CCDC14 (Coiled-coil domain-containing protein 14) in Homo sapiens

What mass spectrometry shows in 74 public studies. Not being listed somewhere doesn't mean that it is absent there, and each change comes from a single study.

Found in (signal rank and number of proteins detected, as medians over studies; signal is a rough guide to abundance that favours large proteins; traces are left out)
- prostate cancer cells  #2700 of 9600 (1 study)
- COR-L24 cells  #3000 of 8500 (1 study)
- PANC-1 cells  #3100 of 8400 (1 study)
- PSN1 cells  #3300 of 8900 (1 study)
- osteosarcoma cells  #3700 of 7100 (1 study)
- giant cell tumor of bone cells  #3700 of 7000 (1 study)
- KBM-7 cells  #4000 of 7500 (1 study)
- HEK293T cells  #4000 of 7300 (3 studies, 3700 to 5000)
- hESC-derived organoids  #4000 of 7200 (1 study)
- testis  #3600 of 5700 (1 study)
- KYSE-270 cells  #4400 of 8300 (1 study)
- HaCaT cells (Homo sapiens with Human alphaherpesvirus 1)  #4000 of 6600 (1 study)
- cancer cell lines  #4200 of 7300 (1 study)
- QBI-293 cells  #4200 of 7000 (1 study)
- Huh7 cells  #4700 of 8600 (2 studies, 3300 to 6000)
- bone marrow mesenchymal stem cells  #4300 of 7100 (1 study)
- germinal vesicle oocytes  #4100 of 6000 (1 study)
- foreskin fibroblasts  #5000 of 9000 (1 study)
- HaCaT cells  #4600 of 7500 (2 studies, 3700 to 5600)
- induced pluripotent stem cells  #4700 of 7800 (3 studies, 4500 to 4800)
- 22Rv1 cells  #4600 of 7300 (1 study)
- embryonic stem cells  #5200 of 9000 (1 study)
- TIG-3 cells  #4500 of 6700 (1 study)
- D283 Med cells  #5500 of 9600 (1 study)
- MDA-MB-468 cells  #6000 of 11000 (1 study)
- BT-549 cells  #5000 of 7500 (1 study)
- HCT116 cells  #6100 of 11000 (1 study)
- 1321N1 cells  #6200 of 11000 (1 study)
- HT-1080 cells  #5500 of 8500 (2 studies, 5400 to 5700)
- 293T cells  #5300 of 7600 (1 study)
- MDA-MB-231 cells  #5400 of 7900 (2 studies, 4300 to 6500)
- embryoid bodies  #6000 of 9500 (1 study)
- Flp-In 293 cells  #5400 of 7700 (1 study)
- Merkel cell carcinoma xenograft tumor (Homo sapiens with Mus musculus)  #6500 of 11000 (1 study)
- SK-MEL-28 cells  #6600 of 11000 (1 study)
- Flp-In T-REx 293 cells  #5800 of 8300 (1 study)
- SH-SY5Y cells  #6400 of 9400 (1 study)
- colorectal tumor  #6800 of 10000 (1 study)
- LS180 cells  #7300 of 11000 (1 study)

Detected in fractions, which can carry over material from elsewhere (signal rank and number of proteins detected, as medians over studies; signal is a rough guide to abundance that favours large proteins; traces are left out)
- U2OS cells, SDS-insoluble fraction  #110 of 1000 (1 study)
- KE-37 cells, centrosomes  #640 of 3000 (1 study)

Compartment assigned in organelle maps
- Golgi apparatus, including endosome and lysosome (UniProt gives cytoplasm and cytoskeleton)  HCC827 cells, MCF7 cells, NCI-H322 cells
- centrosome  HEK293 cells

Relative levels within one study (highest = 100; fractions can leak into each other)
- HCC1569 cells 100, LCC2 cells 86, HCC1937 cells 60, BT-549 cells 58, down to SK-BR-3 cells 39
- HCC2157 cells 100, MDA-MB-468 cells 84, BT-549 cells 82, MDA-MB-231 cells 73, down to SUM185PE cells 46
- embryonic stem cells 100, foreskin fibroblasts 68, embryoid bodies 56
- COR-L24 cells 100, KYSE-270 cells 36, TT cells 2
- fractions of HEK293T cells: microsomes 100, SEC61b-positive ER membrane vesicles 50, whole 32

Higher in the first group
- CB039 (24 h) vs DMSO, in human HCT-116 colon cancer cells: 4.6x (n=4)
- KRAS G12D vs wild-type KRAS expression, in human HEK293 Flp-In T-REx cells with tetracycline-induced KRAS-APEX2 fusion: 1.6x (n=3)
- 8 uM Bortezomib (4 h) vs untreated, proliferative cells, in human IMR90 lung fibroblasts: 1.5x (n=4)
- iPSC 201B7 vs parental dermal fibroblasts, in human induced pluripotent stem cells 201B7 vs human dermal fibroblasts HDF1388 in culture: quantified only in iPSC (n=3)
- day 3 of neuronal differentiation vs undifferentiated iPSCs, in human KOLF2.1J iPSCs differentiated into neurons in culture: 8.8x (n=5)
- day 7 of neuronal differentiation vs undifferentiated iPSCs, in human KOLF2.1J iPSCs differentiated into neurons in culture: 11x (n=5)
- day 10 of neuronal differentiation vs undifferentiated iPSCs, in human KOLF2.1J iPSCs differentiated into neurons in culture: 19x (n=5)
- day 14 of neuronal differentiation vs undifferentiated iPSCs, in human KOLF2.1J iPSCs differentiated into neurons in culture: 22x (n=5); this study has 2 more such comparisons
- pitavastatin plus GGPP vs pitavastatin alone, in BRAF-inhibitor resistant cells, in human K029A melanoma cells: 1.3x (n=3)
- large cell neuroendocrine carcinoma vs adenocarcinoma, in early-stage non-small cell lung cancer tumours: 2.3x (n=10)
- long-term estrogen-deprived (LTED) vs parental, both serum-starved and unstimulated, in human MCF7 breast cancer cells: 2.1x (n=3)
- 100 nM carfilzomib (4 h) vs DMSO, in human OPM2 multiple myeloma cells: 1.4x (n=3)
- 3 nM carfilzomib (16 h) vs DMSO, in human OPM2 multiple myeloma cells: 1.9x (n=3)
- SW620 vs SW480 cells, in human SW620 colorectal adenocarcinoma cells vs human SW480 colorectal adenocarcinoma cells: 1.5x (n=3)
- temozolomide for 6 days vs untreated, in human U251 glioblastoma cells under continuous temozolomide treatment: 1.7x (n=5)

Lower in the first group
- riboflavin-deficient vs 1 µM riboflavin medium, 96 h, in human A375 melanoma cells: 1.7x (n=5)
- covalent PIN1 inhibitor CL41 vs DMSO, in cultured human cells: 1.4x (n=2)
- covalent PIN1 inhibitor CL71 vs DMSO, in cultured human cells: 1.6x (n=2)
- covalent PIN1 inhibitor CL74 vs DMSO, in cultured human cells: 1.3x (n=2)
- embryoid bodies vs iPSCs, in embryoid bodies differentiated from human hi12 iPSCs vs human hi12 induced pluripotent stem cells: 1.8x (n=3)
- embryoid body differentiation vs undifferentiated stem cells, in embryoid bodies differentiated from human HS980 embryonic stem cells vs human HS980 embryonic stem cells: 1.7x (n=3)
- 5 µM FRB44 vs untreated, in patient-derived GNS166 glioma stem cells cultured as adherent neural stem cell cultures: 1.9x (n=4)
- 5 µM FRB56 vs untreated, in patient-derived GNS166 glioma stem cells cultured as adherent neural stem cell cultures: 2.6x (n=4)
- hypoxia (1% O2, 1 week) vs normoxia (21% O2), in human HEK293 wild-type cells: 1.8x (n=3)
- narciclasine (24 h) vs DMSO, in human HMC3 microglial cells: 2.2x (n=3)
- RSL3 vs vehicle (DMSO), in human HT-1080 fibrosarcoma cells: 1.5x (n=3)
- DMAG-17 (3 days) vs untreated, in proliferative early-passage human IMR90 lung fibroblasts: quantified only in untreated (n=3)
- serum starvation (0.01% FBS, 1 day) vs complete medium, in proliferative early-passage human IMR90 lung fibroblasts: quantified only in untreated (n=3)
- hydrogen peroxide (2 h, lysed 24 h later) vs untreated, in proliferative early-passage human IMR90 lung fibroblasts: quantified only in untreated (n=3)
- day 1 vs day 0 of neuronal differentiation, in H9 human embryonic stem cells differentiating into induced neurons by NGN2 induction: 1.7x (n=2)
- day 2 vs day 0 of neuronal differentiation, in H9 human embryonic stem cells differentiating into induced neurons by NGN2 induction: 2.7x (n=2)
- day 4 vs day 0 of neuronal differentiation, in H9 human embryonic stem cells differentiating into induced neurons by NGN2 induction: 2.9x (n=2)
- day 6 vs day 0 of neuronal differentiation, in H9 human embryonic stem cells differentiating into induced neurons by NGN2 induction: 4x (n=2); this study has 3 more such comparisons
- day 7 of neuronal induction vs undifferentiated iPSCs, in human iPSC-derived cells carrying doxycycline-inducible NGN2, cultured feeder-free: quantified only in iPSC (n=3)
- day 14 of neuronal induction vs undifferentiated iPSCs, in human iPSC-derived cells carrying doxycycline-inducible NGN2, cultured feeder-free: quantified only in iPSC (n=3)
- day 17 of differentiation vs day 0, in human induced pluripotent stem cells differentiated into keratinocytes in culture: quantified only in Day 0 (n=5)
- pitavastatin (24 h) vs DMSO, in BRAF-inhibitor resistant cells, in human K029A melanoma cells: 1.6x (n=3)
- WEHI-092 (10 µM, 24 h) vs DMSO, in human MDA-MB-231 breast cancer cells: 1.7x (n=5)
- WEHI-092 (24 h) vs DMSO, in human MDA-MB-231 breast cancer cells: 1.7x (n=5)
- E14 (1 µM, 18 h) vs DMSO, in human MM.1S multiple myeloma cells: 1.8x (n=4)
- IFN-γ (48 h) vs no IFN-γ, both with negative control siRNA, in human NCI-H1944 lung adenocarcinoma cells: 2x (n=3)
- doxycycline-induced CDS2 knockout vs DMSO vehicle, in human OMM2.5 uveal melanoma cells expressing Cas9 with a doxycycline-inducible CDS2 sgRNA: 1.6x (n=3)
- PRLX-93936 (500 nM, 10 h) vs DMSO, in human PANC-1 pancreatic cancer cells: 1.8x (n=3)
- RMC-7977 (168 h) vs DMSO, in human PANC-1 pancreatic cancer cells: 2.2x (n=3)
- 5 uM brequinar (7 days) vs DMSO, in human PaTu-8902 pancreatic cancer cells: 1.4x (n=3)
- 5 uM brequinar (24 h) vs DMSO, in human PaTu-8988T pancreatic cancer cells: 1.8x (n=3)
- doxycycline-induced EWSR1-FLI1 knockdown vs untreated, in human RD-ES Ewing sarcoma cells with doxycycline-inducible EWSR1-FLI1 shRNA: 2.4x (n=3)
- differentiation for 10 days vs undifferentiated, wild type, in human SH-SY5Y neuroblastoma cells: 4.2x (n=3)
- hypoxia vs normoxia, both at pH 6.4, in human SW1222 colorectal cancer cells: 3.4x (n=3)
- acidic pH 6.4 vs pH 7.4, both in hypoxia, in human SW1222 colorectal cancer cells: 2.3x (n=3)

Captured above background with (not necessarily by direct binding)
- PLK1-3HA pull-down vs control pull-down, in anti-HA pull-downs from human cultured cells arrested in mitosis with nocodazole and treated with BI-2536: quantified only in PLK1-3HA (n=6)
- MIB1-APEX2 vs APEX2-mKate, both uninfected, in streptavidin pull-downs of APEX2 proximity-labelled proteins from MIB1 knockout human Hap1 cells stably expressing APEX2 fusion proteins: 10x (n=3)
- PSMA4-miniTurbo pull-down vs miniTurbo-only control pull-down, both untreated, in streptavidin pull-downs of biotinylated proteins from human HEK293 (Flp-In T-REx) cells expressing PSMA4-miniTurbo vs streptavidin pull-downs of biotinylated proteins from human HEK293 (Flp-In T-REx) cells expressing miniTurbo alone: 3.3x (n=4)

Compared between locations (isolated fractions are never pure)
- foreskin fibroblasts vs HS980 embryonic stem cells, in Homo sapiens: 1.5x lower (n=3)
- microsomes vs cell lysate, in human HEK293T cells expressing cleavable epitope-tagged SEC61b: 3x higher (n=3)

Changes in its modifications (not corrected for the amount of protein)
- S124 phosphorylation (Q49A88): DYRK1A(WT)-SFB overexpression vs parental, in human RPE-1 retinal pigment epithelial cells: 2.4x lower (n=4)
- S124 phosphorylation (Q49A88): kinase-dead DYRK1A(K188R)-SFB vs wild-type DYRK1A-SFB overexpression, in human RPE-1 retinal pigment epithelial cells: 2.1x higher (n=4)
- S670 phosphorylation (Q49A88): 8 days vs 0 min of differentiation, in human pluripotent stem cells differentiating into cerebral organoids: 1.7x lower (n=4)
- S798 phosphorylation (Q49A88): hypoxia and glucose deprivation vs normoxia and glucose-replete, in human 5637 bladder cancer cells: 2.8x lower (n=3)
- S798 phosphorylation (Q49A88): tamoxifen-resistant (TAMR) vs parental, both serum-starved and unstimulated, in human MCF7 breast cancer cells: 9.2x lower (n=3)
- S798 phosphorylation (Q49A88): 8 days vs 0 min of differentiation, in human pluripotent stem cells differentiating into cerebral organoids: 1.4x lower (n=4)